Rab-like protein 2B (RABL2B) in Homo sapiens

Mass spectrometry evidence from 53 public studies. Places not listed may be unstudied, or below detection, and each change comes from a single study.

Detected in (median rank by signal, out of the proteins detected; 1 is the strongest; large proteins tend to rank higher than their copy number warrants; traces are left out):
differentiated neurons — #890 of 3200 (1 study)
1321N1 cells — #1600 of 11000 (1 study)
sperm — #1600 of 2300 (3 studies, 1300 to 4500)
iPSC-derived midbrain progenitor cells — #3000 of 6700 (1 study)
MCF7 and T47D cells — #3400 of 7400 (1 study)
SNU-C5 cells (Homo sapiens with Escherichia coli) — #3800 of 9100 (1 study)
SH-SY5Y cells — #3900 of 9400 (2 studies, 3900 to 4000)
SNU-C5 cells — #3600 of 8000 (1 study)
iPSC-derived neuronal cells — #3600 of 7600 (1 study)
telencephalic organoids — #3200 of 5900 (1 study)
prostate cancer cells — #4100 of 9600 (1 study)
IMR-90 cells — #4000 of 8100 (1 study)
double-positive cells — #3500 of 5800 (1 study)
neurons — #3500 of 5800 (1 study)
GSC456 glioblastoma stem cells — #4000 of 7000 (1 study)
NCI-H660 cells — #4700 of 9500 (1 study)
OECM-1 cells — #4000 of 6700 (1 study)
HEK293T cells — #4300 of 7700 (2 studies, 3300 to 5200)
neural progenitor cells — #4000 of 6700 (2 studies, 2800 to 5200)
medulloblastoma — #4200 of 7200 (1 study)
iPSC-derived microglia — #4000 of 6500 (1 study)
LM2 cells — #4300 of 7400 (1 study)
Huh7 cells — #4300 of 7200 (1 study)
HFFF-TERT fibroblasts (Homo sapiens with human cytomegalovirus) — #4400 of 7300 (1 study)
lymphoma cell lines — #4900 of 9100 (1 study)
fibroblasts (Homo sapiens with human cytomegalovirus) — #4200 of 6600 (1 study)
HCT116 cells — #5200 of 9700 (2 studies, 4900 to 5500)
U937 cells — #4500 of 7300 (1 study)
1BR3-hTERT cells — #4600 of 7400 (1 study)
LNCaP cells — #5100 of 8800 (1 study)
HaCaT cells (Homo sapiens with Human alphaherpesvirus 1) — #4400 of 6600 (1 study)
melanoma — #4800 of 7400 (2 studies, 4600 to 4900)
hESC-derived organoids — #4700 of 7200 (1 study)
SW620 cells — #5000 of 7900 (1 study)
AML cells — #4600 of 6600 (1 study)
NALM-6 cells — #5100 of 8100 (1 study)
kidney tubular epithelial cells — #5500 of 9200 (1 study)
HEK293 cells — #5400 of 8700 (2 studies, 5200 to 5600)
iPSC-derived neural cells — #5300 of 8300 (1 study)
ovarian tumor — #5600 of 8900 (1 study)
MDA-MB-468 cells — #6300 of 11000 (1 study)
SW480 cells — #5400 of 7900 (1 study)
colorectal tumor — #6100 of 10000 (1 study)
SEM cells — #5600 of 8100 (1 study)
PC-3 cells — #6300 of 9000 (1 study)
SK-MEL-28 cells — #7200 of 11000 (1 study)

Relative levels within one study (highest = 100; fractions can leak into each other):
MOLT-14 cells 100, MOLT-13 cells 99, MN-60 cells 98, COG-LL-319h cells 83, down to TANOUE cells 33

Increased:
human neocortex-derived neuroepithelial stem cell cultures | 30 days of differentiation vs undifferentiated stem cells | 5.2x (n=3)
human neocortex-derived neuroepithelial stem cell cultures | 60 days of differentiation vs undifferentiated stem cells | 5.8x (n=3)
human neocortex-derived neuroepithelial stem cell cultures | 90 days of differentiation vs undifferentiated stem cells | 6.1x (n=3)
human neocortex-derived neuroepithelial stem cell cultures | 120 days of differentiation vs undifferentiated stem cells | 5.2x (n=2)
H9 human embryonic stem cells differentiating into induced neurons by NGN2 induction | day 4 vs day 0 of neuronal differentiation | 2.6x (n=2)
H9 human embryonic stem cells differentiating into induced neurons by NGN2 induction | day 6 vs day 0 of neuronal differentiation | 3x (n=2)
H9 human embryonic stem cells differentiating into induced neurons by NGN2 induction | day 8 vs day 0 of neuronal differentiation | 3.6x (n=2)
H9 human embryonic stem cells differentiating into induced neurons by NGN2 induction | day 10 vs day 0 of neuronal differentiation | 3.4x (n=2)
H9 human embryonic stem cells differentiating into induced neurons by NGN2 induction | day 12 vs day 0 of neuronal differentiation | 3.4x (n=2)
human KOLF2.1J iPSCs differentiated into neurons in culture | day 3 of neuronal differentiation vs undifferentiated iPSCs | 2.6x (n=5)
human KOLF2.1J iPSCs differentiated into neurons in culture | day 7 of neuronal differentiation vs undifferentiated iPSCs | 2.5x (n=5)
human KOLF2.1J iPSCs differentiated into neurons in culture | day 10 of neuronal differentiation vs undifferentiated iPSCs | 3.8x (n=5)
human KOLF2.1J iPSCs differentiated into neurons in culture | day 14 of neuronal differentiation vs undifferentiated iPSCs | 4.5x (n=5); this study has 2 more such comparisons
immortalized human KM155C25 skeletal muscle satellite cells | differentiation day 2 (48 h) vs proliferating myoblasts (day -1) | 1.4x (n=3)
immortalized human KM155C25 skeletal muscle satellite cells | differentiation day 3 (72 h) vs proliferating myoblasts (day -1) | 1.4x (n=3)
immortalized human KM155C25 skeletal muscle satellite cells | differentiation day 4 (96 h) vs proliferating myoblasts (day -1) | 1.4x (n=3)
human SW620 colorectal adenocarcinoma cells vs human SW480 colorectal adenocarcinoma cells | SW620 vs SW480 cells | 1.4x (n=3)
human naive pluripotent stem cells differentiated in 2D culture toward trophectoderm | 2% DMSO vs N2B27 medium without DMSO | 1.9x

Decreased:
human Ff-I01 iPSCs differentiated into hepatocyte-like cells in 2D culture | day 4 of differentiation vs day 0 iPSCs | 1.7x (n=2)
human Ff-I01 iPSCs differentiated into hepatocyte-like cells in 2D culture | day 7 of differentiation vs day 0 iPSCs | 2.1x (n=3)
human Ff-I01 iPSCs differentiated into hepatocyte-like cells in 2D culture | day 9 of differentiation vs day 0 iPSCs | 3x (n=3)
human Ff-I01 iPSCs differentiated into hepatocyte-like cells in 2D culture | day 11 of differentiation vs day 0 iPSCs | 3.1x (n=3); this study has 3 more such comparisons
pancreatic cells differentiated in vitro from human embryonic stem cell line HUES8 | day 59 duct-like organoids vs day 13 pancreatic progenitors | 1.3x (n=3)
human SW1222 colorectal cancer cells | acidic pH 6.4 vs pH 7.4, both in hypoxia | 1.7x (n=3)

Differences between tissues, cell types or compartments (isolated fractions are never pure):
Homo sapiens CD4+ T cells | nucleus vs cytosol, resting cells | 2x lower (n=3)
Homo sapiens CD4+ T cells | membrane/organelle fraction vs cytosol, resting cells | 1.8x lower (n=3)
Homo sapiens | hSYN1::dTomato+ neurons vs SOX2::EGFP+ progenitors at day 40 | 1.4x lower (n=3)
Homo sapiens | hSYN1::dTomato+ neurons vs SOX2::EGFP+ progenitors at day 90 | 1.3x higher (n=3)